Chaetomium thermophilum CTHT_0051060 (Pre-mRNA splicing factor prp1-like protein) [G0SDA3]

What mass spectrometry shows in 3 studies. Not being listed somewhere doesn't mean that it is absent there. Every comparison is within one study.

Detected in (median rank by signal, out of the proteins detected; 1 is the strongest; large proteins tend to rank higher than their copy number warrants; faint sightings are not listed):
cultured cells  #1300 of 5000 (1 study)
mycelium  #1700 of 3700 (1 study)

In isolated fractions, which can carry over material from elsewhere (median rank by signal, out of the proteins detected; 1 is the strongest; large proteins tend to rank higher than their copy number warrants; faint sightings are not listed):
cultured cells, high-molecular-weight SEC fractions  #720 of 3000 (1 study)